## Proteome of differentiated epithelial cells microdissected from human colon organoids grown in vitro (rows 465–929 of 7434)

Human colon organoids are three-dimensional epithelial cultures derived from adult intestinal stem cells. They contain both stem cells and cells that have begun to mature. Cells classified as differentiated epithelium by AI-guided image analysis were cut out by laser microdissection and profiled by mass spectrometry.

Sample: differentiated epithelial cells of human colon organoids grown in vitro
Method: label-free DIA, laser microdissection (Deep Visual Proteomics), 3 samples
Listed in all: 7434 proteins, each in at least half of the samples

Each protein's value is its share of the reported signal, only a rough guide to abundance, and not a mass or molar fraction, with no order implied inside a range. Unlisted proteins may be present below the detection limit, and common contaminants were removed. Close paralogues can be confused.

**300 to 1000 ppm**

| gene name | protein name |
| --- | --- |
| ACP1 | Low molecular weight phosphotyrosine protein phosphatase |
| ALDH1B1 | Aldehyde dehydrogenase X, mitochondrial |
| ATP1B1 | Sodium/potassium-transporting ATPase subunit beta-1 |
| ATP2A2 | Sarcoplasmic/endoplasmic reticulum calcium ATPase 2 |
| ATP5PF | ATP synthase peripheral stalk subunit F6, mitochondrial |
| CA9 | Carbonic anhydrase 9 |
| CAPNS1 | Calpain small subunit 1 |
| CAPRIN1 | Caprin-1 |
| CLTA | Clathrin light chain A |
| COL6A3 | Collagen alpha-3(VI) chain |
| COPG1 | Coatomer subunit gamma-1 |
| COX7A2 | Cytochrome c oxidase subunit 7A2, mitochondrial |
| DDAH1 | N(G),N(G)-dimethylarginine dimethylaminohydrolase 1 |
| DDX3X | ATP-dependent RNA helicase DDX3X |
| DLD | Dihydrolipoyl dehydrogenase, mitochondrial |
| DSC2 | Desmocollin-2 |
| DSTN | Destrin |
| DYNLL1 | Dynein light chain 1, cytoplasmic |
| ECHS1 | Enoyl-CoA hydratase, mitochondrial |
| EFHD2 | EF-hand domain-containing protein D2 |
| EIF4B | Eukaryotic translation initiation factor 4B |
| EIF4H | Eukaryotic translation initiation factor 4H |
| ELAVL1 | ELAV-like protein 1 |
| EPCAM | Epithelial cell adhesion molecule |
| EPPK1 | Epiplakin |
| ESD | S-formylglutathione hydrolase |
| F10 | Coagulation factor X |
| FAM162A | Protein FAM162A |
| FTH1 | Ferritin heavy chain |
| FUBP3 | Far upstream element-binding protein 3 |
| GATD3 | Glutamine amidotransferase-like class 1 domain-containing protein 3, mitochondrial |
| GPX2 | Glutathione peroxidase 2 |
| HNRNPDL | Heterogeneous nuclear ribonucleoprotein D-like |
| HNRNPUL2 | Heterogeneous nuclear ribonucleoprotein U-like protein 2 |
| HSD17B10 | 3-hydroxyacyl-CoA dehydrogenase type-2 |
| ILF3 | Interleukin enhancer-binding factor 3 |
| LAD1 | Ladinin-1 |
| LAMC1 | Laminin subunit gamma-1 |
| LLGL2 | LLGL scribble cell polarity complex component 2 |
| LMAN1 | Protein ERGIC-53 |
| LONP1 | Lon protease homolog, mitochondrial |
| MAPK1 | Mitogen-activated protein kinase 1 |
| MAPK3 | Mitogen-activated protein kinase 3 |
| MATR3 | Matrin-3 |
| MVD | Diphosphomevalonate decarboxylase |
| NARS1 | Asparagine--tRNA ligase, cytoplasmic |
| NFIL3 | Nuclear factor interleukin-3-regulated protein |
| NHERF1 | Na(+)/H(+) exchange regulatory cofactor NHE-RF1 |
| NIBAN2 | Protein Niban 2 |
| NIPSNAP2 | Protein NipSnap homolog 2 |
| OGDH | 2-oxoglutarate dehydrogenase complex component E1 |
| PFKL | ATP-dependent 6-phosphofructokinase, liver type |
| PHGDH | D-3-phosphoglycerate dehydrogenase |
| PPP2R1A | Serine/threonine-protein phosphatase 2A 65 kDa regulatory subunit A alpha isoform |
| PPP3CA | Protein phosphatase 3 catalytic subunit alpha |
| PREP | Prolyl endopeptidase |
| PRIM1 | DNA primase small subunit |
| PSMA5 | Proteasome subunit alpha type-5 |
| RAB10 | Ras-related protein Rab-10 |
| RAB7A | Ras-related protein Rab-7a |
| RAB8A | Ras-related protein Rab-8A |
| REG4 | Regenerating islet-derived protein 4 |
| RHOA | Transforming protein RhoA |
| RNPEP | Aminopeptidase B |
| RPL22 | Large ribosomal subunit protein eL22 |
| RPL28 | Large ribosomal subunit protein eL28 |
| RPL30 | Large ribosomal subunit protein eL30 |
| RPS15 | Small ribosomal subunit protein uS19 |
| RPS5 | Small ribosomal subunit protein uS7 |
| SEC24C | Protein transport protein Sec24C |
| SNU13 | NHP2-like protein 1 |
| SORD | Sorbitol dehydrogenase |
| STMN1 | Stathmin |
| STT3A | Dolichyl-diphosphooligosaccharide--protein glycosyltransferase subunit STT3A |
| TALDO1 | Transaldolase |
| TOP1 | DNA topoisomerase 1 |
| TXNRD1 | Thioredoxin reductase 1, cytoplasmic |
| U2SURP | U2 snRNP-associated SURP motif-containing protein |
| UBA1 | Ubiquitin-like modifier-activating enzyme 1 |
| UBE2N | Ubiquitin-conjugating enzyme E2 N |
| UGT1A6 | UDP-glucuronosyltransferase 1A6 |
| VAPA | Vesicle-associated membrane protein-associated protein A |
| VPS26A | Vacuolar protein sorting-associated protein 26A |
| VTA1 | Vacuolar protein sorting-associated protein VTA1 homolog |
| YWHAQ | 14-3-3 protein theta |

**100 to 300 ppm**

| symbol | protein |
| --- | --- |
| AARS1 | Alanine--tRNA ligase, cytoplasmic |
| ABHD11 | sn-1-specific diacylglycerol lipase ABHD11 |
| ABHD14B | Putative protein-lysine deacylase ABHD14B |
| ACADS | Short-chain specific acyl-CoA dehydrogenase, mitochondrial |
| ACAT1 | Acetyl-CoA acetyltransferase, mitochondrial |
| ACOT7 | Cytosolic acyl coenzyme A thioester hydrolase |
| ACSL3 | Fatty acid CoA ligase Acsl3 |
| ACTN2 | Alpha-actinin-2 |
| ACTR1A | Alpha-centractin |
| ADD1 | Alpha-adducin |
| ADD3 | Gamma-adducin |
| AGR3 | Anterior gradient protein 3 |
| AHCYL1 | S-adenosylhomocysteine hydrolase-like protein 1 |
| AIFM1 | Apoptosis-inducing factor 1, mitochondrial |
| AK4 | Adenylate kinase 4, mitochondrial |
| AKR1A1 | Aldo-keto reductase family 1 member A1 |
| AKR1B10 | Aldo-keto reductase family 1 member B10 |
| AKR7A2 | Aflatoxin B1 aldehyde reductase member 2 |
| ALDH9A1 | 4-trimethylaminobutyraldehyde dehydrogenase |
| ALYREF | THO complex subunit 4 |
| ANP32A | Acidic leucine-rich nuclear phosphoprotein 32 family member A |
| ANP32B | Acidic leucine-rich nuclear phosphoprotein 32 family member B |
| ANXA3 | Annexin A3 |
| ANXA7 | Annexin A7 |
| AP1B1 | AP-1 complex subunit beta-1 |
| APEX1 | DNA repair nuclease/redox regulator APEX1 |
| API5 | Apoptosis inhibitor 5 |
| APRT | Adenine phosphoribosyltransferase |
| ARCN1 | Coatomer subunit delta |
| ARF5 | ADP-ribosylation factor 5 |
| ARL6IP5 | PRA1 family protein 3 |
| ARPC1B | Actin-related protein 2/3 complex subunit 1B |
| ARPC5 | Actin-related protein 2/3 complex subunit 5 |
| ASL | Argininosuccinate lyase |
| ATP5ME | ATP synthase F(0) complex subunit e, mitochondrial |
| ATP5MF | ATP synthase F(0) complex subunit f, mitochondrial |
| ATP6V1A | V-type proton ATPase catalytic subunit A |
| ATP6V1B2 | V-type proton ATPase subunit B, brain isoform |
| BANF1 | Barrier-to-autointegration factor |
| BOLA2 | BolA-like protein 2 |
| BRI3BP | BRI3-binding protein |
| BZW1 | eIF5-mimic protein 2 |
| CAD | Multifunctional protein CAD |
| CAMK2D | Calcium/calmodulin-dependent protein kinase type II subunit delta |
| CAND1 | Cullin-associated NEDD8-dissociated protein 1 |
| CAPG | Macrophage-capping protein |
| CAPZA2 | F-actin-capping protein subunit alpha-2 |
| CAST | Calpastatin |
| CD44 | CD44 antigen |
| CDC37 | Hsp90 co-chaperone Cdc37 |
| CDC42 | Cell division control protein 42 homolog |
| CDC42BPA | Serine/threonine-protein kinase MRCK alpha |
| CDHR3 | Cadherin-related family member 3 |
| CEACAM5 | Cell adhesion molecule CEACAM5 |
| CEACAM7 | Cell adhesion molecule CEACAM7 |
| CEP85 | Centrosomal protein of 85 kDa |
| CHCHD3 | MICOS complex subunit MIC19 |
| CHMP4B | Charged multivesicular body protein 4b |
| CKAP4 | Cytoskeleton-associated protein 4 |
| CLCA4 | Calcium-activated chloride channel regulator 4 |
| CLDN3 | Claudin-3 |
| CLINT1 | Clathrin interactor 1 |
| CMAS | N-acylneuraminate cytidylyltransferase |
| CMBL | Carboxymethylenebutenolidase homolog |
| CNN3 | Calponin-3 |
| COL1A2 | Collagen alpha-2(I) chain |
| COPB1 | Coatomer subunit beta |
| CORO1B | Coronin-1B |
| CORO1C | Coronin-1C |
| CPNE3 | Copine-3 |
| CPSF6 | Cleavage and polyadenylation specificity factor subunit 6 |
| CPT1A | Carnitine O-palmitoyltransferase 1, liver isoform |
| CRYZ | Quinone oxidoreductase |
| CSE1L | Exportin-2 |
| CTSD | Cathepsin D |
| CXADR | Coxsackievirus and adenovirus receptor |
| CYB5B | Cytochrome b5 type B |
| CYCS | Cytochrome c |
| DAD1 | Dolichyl-diphosphooligosaccharide--protein glycosyltransferase subunit DAD1 |
| DARS1 | Aspartate--tRNA ligase, cytoplasmic |
| DBI | Acyl-CoA-binding protein |
| DCTN2 | Dynactin subunit 2 |
| DDB1 | DNA damage-binding protein 1 |
| DDT | D-dopachrome decarboxylase |
| DDX1 | ATP-dependent RNA helicase DDX1 |
| DDX5 | Probable ATP-dependent RNA helicase DDX5 |
| DEK | Protein DEK |
| DHX15 | ATP-dependent RNA helicase DHX15 |
| DNAJB1 | DnaJ homolog subfamily B member 1 |
| DTYMK | Thymidylate kinase |
| DYNC1I2 | Cytoplasmic dynein 1 intermediate chain 2 |
| DYNLL2 | Dynein light chain 2, cytoplasmic |
| ECH1 | Delta(3,5)-Delta(2,4)-dienoyl-CoA isomerase, mitochondrial |
| ECHDC1 | Ethylmalonyl-CoA decarboxylase |
| ECI1 | Enoyl-CoA delta isomerase 1, mitochondrial |
| EIF2B1 | Translation initiation factor eIF2B subunit alpha |
| EIF2S1 | Eukaryotic translation initiation factor 2 subunit 1 |
| EIF2S2 | Eukaryotic translation initiation factor 2 subunit 2 |
| EIF2S3 | Eukaryotic translation initiation factor 2 subunit 3 |
| EIF3A | Eukaryotic translation initiation factor 3 subunit A |
| EIF3B | Eukaryotic translation initiation factor 3 subunit B |
| EIF3C | Eukaryotic translation initiation factor 3 subunit C |
| EIF3D | Eukaryotic translation initiation factor 3 subunit D |
| EIF3E | Eukaryotic translation initiation factor 3 subunit E |
| EIF3I | Eukaryotic translation initiation factor 3 subunit I |
| EIF3L | Eukaryotic translation initiation factor 3 subunit L |
| EIF4A2 | Eukaryotic initiation factor 4A-II |
| EIF4A3 | Eukaryotic initiation factor 4A-III |
| EIF4E | Eukaryotic translation initiation factor 4E |
| EIF5 | Eukaryotic translation initiation factor 5 |
| EIF6 | Eukaryotic translation initiation factor 6 |
| EML4 | Echinoderm microtubule-associated protein-like 4 |
| EPS8L2 | Epidermal growth factor receptor kinase substrate 8-like protein 2 |
| EPS8L3 | Epidermal growth factor receptor kinase substrate 8-like protein 3 |
| ERH | Enhancer of rudimentary homolog |
| ERLIN2 | Erlin-2 |
| ERP44 | Endoplasmic reticulum resident protein 44 |
| FAT3 | Protocadherin Fat 3 |
| FAU | Ubiquitin-like FUBI-ribosomal protein eS30 fusion protein |
| FBL | rRNA 2'-O-methyltransferase fibrillarin |
| FCGR1A | High affinity immunoglobulin gamma Fc receptor I |
| FKBP1A | Peptidyl-prolyl cis-trans isomerase FKBP1A |
| FKBP4 | Peptidyl-prolyl cis-trans isomerase FKBP4 |
| FLNA | Filamin-A |
| G3BP1 | Ras GTPase-activating protein-binding protein 1 |
| GARS1 | Glycine--tRNA ligase |
| GART | Trifunctional purine biosynthetic protein adenosine-3 |
| GCN1 | Stalled ribosome sensor GCN1 |
| GLO1 | Lactoylglutathione lyase |
| GLRX3 | Glutaredoxin-3 |
| GMPS | GMP synthase [glutamine-hydrolyzing] |
| GNAI3 | Guanine nucleotide-binding protein G(i) subunit alpha-3 |
| GNAS | Guanine nucleotide-binding protein G(s) subunit alpha isoforms short |
| GOT1 | Aspartate aminotransferase, cytoplasmic |
| GSPT1 | Eukaryotic peptide chain release factor GTP-binding subunit ERF3A |
| GSR | Glutathione reductase, mitochondrial |
| GSTK1 | Glutathione S-transferase kappa 1 |
| GSTO1 | Glutathione S-transferase omega-1 |
| H2AX | Histone H2AX |
| HDAC1 | Histone deacetylase 1 |
| HDHD5 | Haloacid dehalogenase-like hydrolase domain-containing 5 |
| HDLBP | Vigilin |
| HIGD1A | HIG1 domain family member 1A, mitochondrial |
| HK1 | Hexokinase-1 |
| HK2 | Hexokinase-2 |
| HLA-B | HLA class I histocompatibility antigen, B alpha chain |
| HMGB2 | High mobility group protein B2 |
| HMGCL | Hydroxymethylglutaryl-CoA lyase, mitochondrial |
| HNRNPH3 | Heterogeneous nuclear ribonucleoprotein H3 |
| HNRNPUL1 | Heterogeneous nuclear ribonucleoprotein U-like protein 1 |
| HP1BP3 | Heterochromatin protein 1-binding protein 3 |
| HSP90AB2P | Putative heat shock protein HSP 90-beta 2 |
| HSPA4 | Heat shock 70 kDa protein 4 |
| HYOU1 | Hypoxia up-regulated protein 1 |
| IARS1 | Isoleucine--tRNA ligase, cytoplasmic |
| IARS2 | Isoleucine--tRNA ligase, mitochondrial |
| ILF2 | Interleukin enhancer-binding factor 2 |
| IMPDH2 | Inosine-5'-monophosphate dehydrogenase 2 |
| IST1 | IST1 homolog |
| ITGB1 | Integrin beta-1 |
| ITGB6 | Integrin beta-6 |
| KARS1 | Lysine--tRNA ligase |
| KIF5B | Kinesin-1 heavy chain |
| LAMA1 | Laminin subunit alpha-1 |
| LAMTOR4 | Ragulator complex protein LAMTOR4 |
| LAP3 | Cytosol aminopeptidase |
| LARS1 | Leucine--tRNA ligase, cytoplasmic |
| LETM1 | Mitochondrial proton/calcium exchanger protein |
| LGALS1 | Galectin-1 |
| LGALS9 | Galectin-9 |
| LIN7C | Protein lin-7 homolog C |
| LMO7 | LIM domain only protein 7 |
| LSR | Lipolysis-stimulated lipoprotein receptor |
| LUZP1 | Leucine zipper protein 1 |
| MAGT1 | Dolichyl-diphosphooligosaccharide--protein glycosyltransferase subunit MAGT1 |
| MAP4 | Microtubule-associated protein 4 |
| MAPRE1 | Microtubule-associated protein RP/EB family member 1 |
| MARS1 | Methionine--tRNA ligase, cytoplasmic |
| MAT2A | S-adenosylmethionine synthase isoform type-2 |
| MCM3 | DNA replication licensing factor MCM3 |
| MCM5 | DNA replication licensing factor MCM5 |
| MCM7 | DNA replication licensing factor MCM7 |
| MCU | Calcium uniporter protein, mitochondrial |
| ME1 | NADP-dependent malic enzyme |
| MESD | LRP chaperone MESD |
| MISP | Mitotic interactor and substrate of PLK1 |
| MPST | 3-mercaptopyruvate sulfurtransferase |
| MRPL12 | Large ribosomal subunit protein bL12m |
| MUC13 | Mucin-13 |
| MUC3A | Mucin-3A |
| MYO1C | Unconventional myosin-Ic |
| NAP1L4 | Nucleosome assembly protein 1-like 4 |
| NASP | Nuclear autoantigenic sperm protein |
| NDUFA13 | NADH dehydrogenase [ubiquinone] 1 alpha subcomplex subunit 13 |
| NDUFA9 | NADH dehydrogenase [ubiquinone] 1 alpha subcomplex subunit 9, mitochondrial |
| NDUFB11 | NADH dehydrogenase [ubiquinone] 1 beta subcomplex subunit 11, mitochondrial |
| NDUFC2 | NADH dehydrogenase [ubiquinone] 1 subunit C2 |
| NDUFS1 | NADH-ubiquinone oxidoreductase 75 kDa subunit, mitochondrial |
| NDUFV2 | NADH dehydrogenase [ubiquinone] flavoprotein 2, mitochondrial |
| NEDD8 | Ubiquitin-like protein NEDD8 |
| NID1 | Nidogen-1 |
| NIPSNAP1 | Protein NipSnap homolog 1 |
| NMES1 | Normal mucosa of esophagus-specific gene 1 protein |
| NOP56 | Nucleolar protein 56 |
| NPEPPS | Puromycin-sensitive aminopeptidase |
| NSDHL | Sterol-4-alpha-carboxylate 3-dehydrogenase, decarboxylating |
| NSF | Vesicle-fusing ATPase |
| NUCB1 | Nucleobindin-1 |
| NUP93 | Nuclear pore complex protein Nup93 |
| OSTF1 | Osteoclast-stimulating factor 1 |
| OTUB1 | Ubiquitin thioesterase OTUB1 |
| P4HA2 | Prolyl 4-hydroxylase subunit alpha-2 |
| PACSIN2 | Protein kinase C and casein kinase substrate in neurons protein 2 |
| PAFAH1B1 | Platelet-activating factor acetylhydrolase IB subunit beta |
| PARP1 | Poly [ADP-ribose] polymerase 1 |
| PCBD1 | Pterin-4-alpha-carbinolamine dehydratase |
| PCBP2 | Poly(rC)-binding protein 2 |
| PCMT1 | Protein-L-isoaspartate(D-aspartate) O-methyltransferase |
| PCYOX1 | Prenylcysteine oxidase 1 |
| PDAP1 | 28 kDa heat- and acid-stable phosphoprotein |
| PDCD4 | Programmed cell death protein 4 |
| PDCD6 | Programmed cell death protein 6 |
| PDHB | Pyruvate dehydrogenase E1 component subunit beta, mitochondrial |
| PDK1 | [Pyruvate dehydrogenase (acetyl-transferring)] kinase isozyme 1, mitochondrial |
| PDXDC1 | Pyridoxal-dependent decarboxylase domain-containing protein 1 |
| PDXK | Pyridoxal kinase |
| PFKFB2 | 6-phosphofructo-2-kinase/fructose-2,6-bisphosphatase 2 |
| PGAM1 | Phosphoglycerate mutase 1 |
| PGM1 | Phosphoglucomutase-1 |
| PPA2 | Inorganic pyrophosphatase 2, mitochondrial |
| PPP1CA | Serine/threonine-protein phosphatase PP1-alpha catalytic subunit |
| PPP2CA | Serine/threonine-protein phosphatase 2A catalytic subunit alpha isoform |
| PRDX4 | Peroxiredoxin-4 |
| PRKAR2A | cAMP-dependent protein kinase type II-alpha regulatory subunit |
| PRKCSH | Glucosidase 2 subunit beta |
| PRMT5 | Protein arginine N-methyltransferase 5 |
| PRPF19 | Pre-mRNA-processing factor 19 |
| PRPF8 | Pre-mRNA-processing-splicing factor 8 |
| PSMA2 | Proteasome subunit alpha type-2 |
| PSMA3 | Proteasome subunit alpha type-3 |
| PSMA6 | Proteasome subunit alpha type-6 |
| PSMB2 | Proteasome subunit beta type-2 |
| PSMB4 | Proteasome subunit beta type-4 |
| PSMB6 | Proteasome subunit beta type-6 |
| PSMB7 | Proteasome subunit beta type-7 |
| PSMC2 | 26S proteasome regulatory subunit 7 |
| PSMC3 | 26S proteasome regulatory subunit 6A |
| PSMC4 | 26S proteasome regulatory subunit 6B |
| PSMC5 | 26S proteasome regulatory subunit 8 |
| PSMC6 | 26S proteasome regulatory subunit 10B |
| PSMD1 | 26S proteasome non-ATPase regulatory subunit 1 |
| PSMD11 | 26S proteasome non-ATPase regulatory subunit 11 |
| PSMD13 | 26S proteasome non-ATPase regulatory subunit 13 |
| PSMD14 | 26S proteasome non-ATPase regulatory subunit 14 |
| PSMD2 | 26S proteasome non-ATPase regulatory subunit 2 |
| PSMD3 | 26S proteasome non-ATPase regulatory subunit 3 |
| PSMD7 | 26S proteasome non-ATPase regulatory subunit 7 |
| PSME2 | Proteasome activator complex subunit 2 |
| PSPC1 | Paraspeckle component 1 |
| PTGR1 | Prostaglandin reductase 1 |
| PYGL | Glycogen phosphorylase, liver form |
| QARS1 | Glutamine--tRNA ligase |
| QSOX1 | Sulfhydryl oxidase 1 |
| RAB2A | Ras-related protein Rab-2A |
| RAD23B | UV excision repair protein RAD23 homolog B |
| RALY | RNA-binding protein Raly |
| RANBP1 | Ran-specific GTPase-activating protein |
| RAP1B | Ras-related protein Rap-1b |
| RARS1 | Arginine--tRNA ligase, cytoplasmic |
| RBBP7 | Histone-binding protein RBBP7 |
| RBM39 | RNA-binding protein 39 |
| RBM8A | RNA-binding protein 8A |
| RCC1 | Regulator of chromosome condensation |
| RCN1 | Reticulocalbin-1 |
| RNH1 | Ribonuclease inhibitor |
| RPL10 | Large ribosomal subunit protein uL16 |
| RPL18A | Large ribosomal subunit protein eL20 |
| RPL21 | Large ribosomal subunit protein eL21 |
| RPL31 | Large ribosomal subunit protein eL31 |
| RPL35 | Large ribosomal subunit protein uL29 |
| RPL36 | Large ribosomal subunit protein eL36 |
| RPL38 | Large ribosomal subunit protein eL38 |
| RPLP1 | Large ribosomal subunit protein P1 |
| RPS19 | Small ribosomal subunit protein eS19 |
| RPS21 | Small ribosomal subunit protein eS21 |
| RPS24 | Small ribosomal subunit protein eS24 |
| RPS6KA1 | Ribosomal protein S6 kinase alpha-1 |
| RSL1D1 | Ribosomal L1 domain-containing protein 1 |
| RTCB | RNA-splicing ligase RtcB homolog |
| RUVBL1 | RuvB-like 1 |
| RUVBL2 | RuvB-like 2 |
| S100P | Protein S100-P |
| SAR1B | Small COPII coat GTPase SAR1B |
| SARNP | SAP domain-containing ribonucleoprotein |
| SARS1 | Serine--tRNA ligase, cytoplasmic |
| SCO1 | Protein SCO1 homolog, mitochondrial |
| SCP2 | Sterol carrier protein 2 |
| SDHB | Succinate dehydrogenase [ubiquinone] iron-sulfur subunit, mitochondrial |
| SEC23A | Protein transport protein Sec23A |
| SEC31A | Protein transport protein Sec31A |
| SEC61A1 | Protein transport protein Sec61 subunit alpha isoform 1 |
| SEC61B | Protein transport protein Sec61 subunit beta |
| SEPTIN2 | Septin-2 |
| SERBP1 | SERPINE1 mRNA-binding protein 1 |
| SF3B1 | Splicing factor 3B subunit 1 |
| SF3B2 | Splicing factor 3B subunit 2 |
| SH3BGRL3 | SH3 domain-binding glutamic acid-rich-like protein 3 |
| SLC25A6 | ADP/ATP translocase 3 |
| SLC3A2 | Amino acid transporter heavy chain SLC3A2 |
| SLIRP | SRA stem-loop-interacting RNA-binding protein, mitochondrial |
| SMAP1 | Stromal membrane-associated protein 1 |
| SNRPA1 | U2 small nuclear ribonucleoprotein A' |
| SNRPB2 | U2 small nuclear ribonucleoprotein B'' |
| SNRPD1 | Small nuclear ribonucleoprotein Sm D1 |
| SNRPD3 | Small nuclear ribonucleoprotein Sm D3 |
| SNRPE | Small nuclear ribonucleoprotein E |
| SNRPGP15/SNRPG | Putative small nuclear ribonucleoprotein G-like protein 15 |
| SOD1 | Superoxide dismutase [Cu-Zn] |
| SOD2 | Superoxide dismutase [Mn], mitochondrial |
| SPCS2 | Signal peptidase complex subunit 2 |
| SPINT1 | Kunitz-type protease inhibitor 1 |
| SQLE | Squalene monooxygenase |
| SRRM2 | Serine/arginine repetitive matrix protein 2 |
| SRRT | Serrate RNA effector molecule homolog |
| SRSF9 | Serine/arginine-rich splicing factor 9 |
| SSB | Lupus La protein |
| SSBP1 | Single-stranded DNA-binding protein, mitochondrial |
| SSR4 | Translocon-associated protein subunit delta |
| SSX2IP | Afadin- and alpha-actinin-binding protein |
| ST13 | Hsc70-interacting protein |
| STK24 | Serine/threonine-protein kinase 24 |
| STOML2 | Stomatin-like protein 2, mitochondrial |
| SUCLG1 | Succinate--CoA ligase [ADP/GDP-forming] subunit alpha, mitochondrial |
| SUCLG2 | Succinate--CoA ligase [GDP-forming] subunit beta, mitochondrial |
| SUMO1 | Small ubiquitin-related modifier 1 |
| SUMO2 | Small ubiquitin-related modifier 2 |
| SUPT5H | Transcription elongation factor SPT5 |
| SURF4 | Surfeit locus protein 4 |
| TANGO2 | Transport and Golgi organization protein 2 homolog |
| TARDBP | TAR DNA-binding protein 43 |
| TARS1 | Threonine--tRNA ligase 1, cytoplasmic |
| TCERG1 | Transcription elongation regulator 1 |
| TECR | Very-long-chain enoyl-CoA reductase |
| TFG | Protein TFG |
| THEM6 | Protein THEM6 |
| THRAP3 | Thyroid hormone receptor-associated protein 3 |
| TIAL1 | Nucleolysin TIAR |
| TJP2 | Tight junction protein 2 |
| TLK2 | Serine/threonine-protein kinase tousled-like 2 |
| TLN1 | Talin-1 |
| TM9SF2 | Transmembrane 9 superfamily member 2 |
| TM9SF4 | Transmembrane 9 superfamily member 4 |
| TMED2 | Transmembrane emp24 domain-containing protein 2 |
| TMED4 | Transmembrane emp24 domain-containing protein 4 |
| TMED5 | Transmembrane emp24 domain-containing protein 5 |
| TMEM109 | Voltage-gated monoatomic cation channel TMEM109 |
| TMEM30B | Cell cycle control protein 50B |
| TMEM97 | Sigma intracellular receptor 2 |
| TMSB10 | Thymosin beta-10 |
| TMX1 | Thioredoxin-related transmembrane protein 1 |
| TOMM20 | Mitochondrial import receptor subunit TOM20 homolog |
| TOMM40 | Mitochondrial import receptor subunit TOM40 homolog |
| TRAF3IP1 | TRAF3-interacting protein 1 |
| TTLL12 | Tubulin--tyrosine ligase-like protein 12 |
| TWF1 | Twinfilin-1 |
| U2AF2 | Splicing factor U2AF 65 kDa subunit |
| UBE2V2 | Ubiquitin-conjugating enzyme E2 variant 2 |
| UGGT1 | UDP-glucose:glycoprotein glucosyltransferase 1 |
| UQCRC2 | Cytochrome b-c1 complex subunit 2, mitochondrial |
| UQCRQ | Cytochrome b-c1 complex subunit 8 |
| USO1 | General vesicular transport factor p115 |
| USP14 | Ubiquitin carboxyl-terminal hydrolase 14 |
| VARS1 | Valine--tRNA ligase |
| VILL | Villin-like protein |
| VPS35 | Vacuolar protein sorting-associated protein 35 |
| YARS1 | Tyrosine--tRNA ligase, cytoplasmic |
| YBX1 | Y-box-binding protein 1 |
| YWHAH | 14-3-3 protein eta |
| ZC3HAV1L | Zinc finger CCCH-type antiviral protein 1-like |
| ZG16 | Zymogen granule membrane protein 16 |